Proteome of human metastatic pancreatic ductal adenocarcinoma biopsies (1 to 410 of 6974)

Tumour biopsies from patients with metastatic pancreatic ductal adenocarcinoma, both with and without oncogenic KRAS mutations, were profiled by TMT-labelled mass spectrometry. About one in ten such patients lack a KRAS mutation, and these tumours were proposed to form a distinct molecular subgroup. The biopsies come from metastatic sites, so they contain the host tissue and stroma around the cancer cells as well as tumour.

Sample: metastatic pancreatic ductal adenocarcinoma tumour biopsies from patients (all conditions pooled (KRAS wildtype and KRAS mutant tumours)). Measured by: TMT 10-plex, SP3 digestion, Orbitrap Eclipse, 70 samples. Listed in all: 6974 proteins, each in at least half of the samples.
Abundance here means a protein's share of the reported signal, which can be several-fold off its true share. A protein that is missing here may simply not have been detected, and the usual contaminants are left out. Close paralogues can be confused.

ALB: 4.9%; GAPDH: 2.4%; H1-4: 1.9%; KRT8: 1.6%; ACTN4: 1.2%; VIM: 1.1%; HBA1: 1.1%; IGHG1: 1%; RRBP1: 0.94%; KRT18: 0.86%; COL1A1: 0.81%; EEF1A1: 0.78%; HBB: 0.75%; POSTN: 0.75%.
MYH9: 0.65%; HSPA8: 0.62%; FGA: 0.6%; KRT19: 0.57%; ADH1B: 0.57%; TPM1: 0.56%; ENO1: 0.55%; P4HB: 0.52%; FGB: 0.51%; HSP90B1: 0.5%; H1-2: 0.49%; PKM: 0.49%; CPS1: 0.46%; FN1: 0.46%.
NPM1: 0.44%; COL1A2: 0.42%; HSPA5: 0.41%; MSN: 0.4%; LMNA: 0.4%; SERPINA1: 0.4%; PDIA3: 0.38%; HP: 0.37%; KRT7: 0.37%; CALR: 0.36%; HNRNPA2B1: 0.36%; TUBB: 0.35%; HSP90AA1: 0.34%; PPIA: 0.33%.
ANXA2: 0.32%; COL6A3: 0.32%; NCL: 0.3%; HNRNPC: 0.3%; COL6A1: 0.29%; IGHG2: 0.28%; FLNA: 0.28%; ORM1: 0.27%; PGK1: 0.27%; C3: 0.26%; HSPD1: 0.26%; HNRNPU: 0.26%; PPIB: 0.26%; HNRNPA1: 0.25%.
TPM4: 0.25%; VDAC1: 0.25%; TF: 0.24%; H1-5: 0.24%; AHNAK: 0.23%; TPM2: 0.22%; CA1: 0.22%; FGG: 0.22%; YWHAE: 0.21%; EEF2: 0.21%; H4C1: 0.2%; ANXA6: 0.2%; SERPINA3: 0.19%; TGFBI: 0.19%.
SOD1: 0.19%; RANBP2: 0.19%; PLEC: 0.19%; CANX: 0.19%; PFN1: 0.18%; TPI1: 0.18%; GSN: 0.18%; ADH4: 0.18%; HSP90AB1: 0.17%; HMGB1: 0.17%; MDH2: 0.17%; APOA1: 0.16%; CLTC: 0.16%; LTF: 0.16%.
RPS27A: 0.16%; COL12A1: 0.16%; FLNB: 0.16%; RPL4: 0.15%; COL6A2: 0.15%; MVP: 0.15%; HSPA9: 0.15%; DPYSL3: 0.15%; H1-0: 0.15%; CLU: 0.15%; TNC: 0.15%; TPM3: 0.14%; CAT: 0.14%; EZR: 0.14%.
EEF1G: 0.14%; HNRNPM: 0.13%; HNRNPD: 0.13%; XRCC6: 0.13%; ALDH1A1: 0.13%; CHD4: 0.13%; MACROH2A1: 0.13%; CALD1: 0.13%; GLUD1: 0.13%; CAP1: 0.13%; ACTN1: 0.13%; SERPINH1: 0.13%; CTNNA1: 0.13%; HMGA1: 0.12%.
IDH1: 0.12%; IGHA1: 0.12%; AARS1: 0.12%; CES1: 0.12%; CP: 0.12%; VTN: 0.12%; ATP5F1B: 0.12%; DYNC1H1: 0.12%; HMGCS2: 0.12%; IGKC: 0.12%; HPX: 0.12%; DCN: 0.12%; VDAC2: 0.12%; PDIA4: 0.12%.
ANXA5: 0.12%; CEACAM6: 0.12%; TGM2: 0.12%; RPN1: 0.12%; PGAM1: 0.12%; RPS23: 0.11%; ARHGDIA: 0.11%; ACAA2: 0.11%; SLC25A6: 0.11%; PDIA6: 0.11%; RPL3: 0.11%; SPTAN1: 0.11%; RPS6: 0.11%; ADH1A: 0.11%.
RPL8: 0.11%; SPTBN1: 0.11%; IDH2: 0.11%; HMGN2: 0.11%; LUM: 0.11%; PRDX1: 0.1%; TKT: 0.1%; RPL6: 0.1%; ARPC2: 0.1%; H1-10: 0.099%; HADHA: 0.099%; SLC25A5: 0.099%; ALDOB: 0.098%; PRKCSH: 0.098%.
ANXA4: 0.098%; HDGF: 0.097%; C4B: 0.097%; RBMX: 0.097%; SERPINC1: 0.095%; BCAP31: 0.094%; COL14A1: 0.094%; RPS8: 0.094%; SUB1: 0.093%; ANP32A: 0.093%; ANXA1: 0.093%; IQGAP1: 0.093%; VCL: 0.093%; HNRNPA3: 0.092%.
RPL22: 0.092%; NUCKS1: 0.091%; LRRC59: 0.091%; GANAB: 0.09%; FABP1: 0.09%; BGN: 0.09%; CAND1: 0.09%; RPS25: 0.089%; CSRP1: 0.089%; RPL24: 0.089%; PCK2: 0.089%; S100A9: 0.089%; RPL14: 0.089%; HNRNPH1: 0.088%.
TUBB4B: 0.088%; RPS4X: 0.087%; GPI: 0.087%; SUCLA2: 0.087%; AHSG: 0.086%; ATP5F1A: 0.086%; EPHX1: 0.086%; ALDOA: 0.085%; PGM1: 0.084%; RPL15: 0.084%; ALDH2: 0.083%; PRDX2: 0.082%; TLN1: 0.082%; RPS7: 0.082%.
DSP: 0.082%; UBR4: 0.082%; XRCC5: 0.082%; GATM: 0.081%; A2M: 0.081%; YWHAZ: 0.08%; HP1BP3: 0.08%; THBS1: 0.08%; HNRNPK: 0.079%; ERO1A: 0.078%; CTSG: 0.078%; HSPB1: 0.078%; ASS1: 0.078%; VCP: 0.078%.
COL5A1: 0.078%; CA2: 0.077%; GNB1: 0.077%; CKAP4: 0.077%; SFPQ: 0.077%; BHMT: 0.077%; RPL18: 0.074%; RPL7: 0.074%; ALDH1L1: 0.073%; RPS3A: 0.073%; CTSD: 0.073%; MYH14: 0.073%; IGHM: 0.072%; ITGB1: 0.072%.
KNG1: 0.072%; FXR2: 0.072%; APOB: 0.072%; HNRNPL: 0.072%; COL5A2: 0.071%; ARL1: 0.071%; COPB2: 0.071%; HSPG2: 0.071%; HNRNPAB: 0.07%; HMGB2: 0.07%; RPS9: 0.069%; NONO: 0.069%; RPL5: 0.069%; LMNB1: 0.068%.
DDX20: 0.068%; DPYSL2: 0.068%; LMAN1: 0.068%; RPL17: 0.068%; RPS14: 0.068%; UBA1: 0.067%; ST13: 0.067%; LDHA: 0.067%; IMMT: 0.067%; SLC25A3: 0.066%; UGP2: 0.066%; RPL9: 0.066%; PLG: 0.066%; MAOA: 0.066%.
SRSF7: 0.066%; SSB: 0.066%; MATR3: 0.066%; RPL27A: 0.066%; SEPTIN7: 0.065%; CFB: 0.065%; RPS24: 0.064%; HLA-A: 0.064%; PFKP: 0.064%; CFL1: 0.063%; RPL26: 0.063%; LGALS1: 0.063%; ABAT: 0.063%; RPL32: 0.063%.
ITIH4: 0.063%; WDR1: 0.063%; ACTR3: 0.063%; SET: 0.063%; GDI2: 0.063%; SELENBP1: 0.063%; H1-3: 0.062%; APOH: 0.062%; C9: 0.062%; HSD17B4: 0.062%; ACO2: 0.062%; LASP1: 0.061%; ADH5: 0.061%; FASN: 0.061%.
SYNCRIP: 0.061%; SDHA: 0.061%; CNDP2: 0.061%; CBX3: 0.061%; DDOST: 0.061%; PRKDC: 0.06%; SARS1: 0.06%; EIF5A: 0.06%; RPL18A: 0.06%; ARCN1: 0.059%; VASP: 0.059%; RPL29: 0.059%; CAST: 0.059%; HSD17B10: 0.059%.
NACA: 0.058%; COL4A2: 0.057%; STIP1: 0.057%; CAPG: 0.057%; HYOU1: 0.057%; ALDH6A1: 0.057%; SERPINB1: 0.057%; SLC4A1: 0.057%; RPL13A: 0.057%; RPL7A: 0.056%; ATP6V1A: 0.056%; TRIM28: 0.056%; CORO1A: 0.056%; AOX1: 0.056%.
UBAP2L: 0.056%; MRPS9: 0.056%; UGDH: 0.056%; HADH: 0.055%; KIF3B: 0.055%; LCP1: 0.054%; SEPTIN11: 0.054%; PTMA: 0.054%; CAPZB: 0.054%; ADH6: 0.054%; ETFA: 0.054%; RACK1: 0.054%; MYO1F: 0.054%; USP5: 0.053%.
SND1: 0.053%; ACLY: 0.053%; CAPN2: 0.053%; WDR11: 0.053%; TUFM: 0.053%; RPL35: 0.053%; TXN: 0.053%; RPL13: 0.053%; MORF4L1: 0.053%; HSPE1: 0.052%; HAGH: 0.052%; PSMA6: 0.052%; C4BPA: 0.052%; PRDX5: 0.052%.
SERPING1: 0.052%; CTNND1: 0.052%; GOT2: 0.051%; CD63: 0.051%; NAP1L1: 0.051%; ATP2A2: 0.051%; PA2G4: 0.051%; PC: 0.051%; RPL10: 0.051%; GOLIM4: 0.05%; SOD2: 0.05%; AIFM1: 0.05%; TRIP12: 0.05%; LYZ: 0.05%.
AEBP1: 0.05%; TMSB4X: 0.05%; CAPN1: 0.05%; RPL21: 0.049%; SERBP1: 0.049%; WASL: 0.049%; RAB1B: 0.049%; TXNDC5: 0.049%; HMGN1: 0.049%; RPLP0: 0.049%; CAPRIN1: 0.049%; DHX9: 0.049%; DLD: 0.048%; GARS1: 0.048%.
MYH10: 0.048%; SORD: 0.048%; PSME1: 0.048%; PTGES3: 0.048%; DDX17: 0.048%; RCN1: 0.048%; HNRNPR: 0.048%; LAMP1: 0.047%; MYDGF: 0.047%; RANBP1: 0.047%; FBP1: 0.047%; PYGB: 0.047%; LGALS4: 0.046%; RPL19: 0.046%.
CAPZA1: 0.046%; ORM2: 0.046%; MAP4: 0.046%; NAMPT: 0.046%; SPTBN4: 0.046%; TUBA4A: 0.046%; RRP9: 0.046%; KTN1: 0.045%; UGT1A4: 0.045%; EIF4A1: 0.045%; HNRNPUL2: 0.045%; RPL23: 0.045%; ASAH1: 0.045%; PYGL: 0.045%.
RPL37: 0.045%; HRG: 0.045%; APCS: 0.045%; LGALS3BP: 0.044%; ARHGDIB: 0.044%; FMO3: 0.044%; HDLBP: 0.044%; SEPTIN2: 0.044%; MTDH: 0.044%; TMED2: 0.044%; ATP1A1: 0.044%; MPO: 0.044%; FSCN1: 0.043%; CALU: 0.043%.
ZNF326: 0.043%; SEC31A: 0.043%; CCT3: 0.043%; HNRNPA0: 0.043%.

Keratins 7, 8, 18 and 19, typical of ductal epithelium, rank near the top alongside collagens I and VI, periostin and fibronectin from the dense stroma characteristic of this cancer. Albumin, haemoglobin, fibrinogen and immunoglobulins reflect blood within the tissue. Albumin outranks every keratin. The high rank of carbamoyl-phosphate synthase 1 alongside albumin suggests that some biopsies include liver tissue, a common site of metastasis. The material is therefore a mixture in which tumour cells are only one part. Values are each protein's share of total measured intensity, not absolute amounts. The 70 samples come from 46 patients.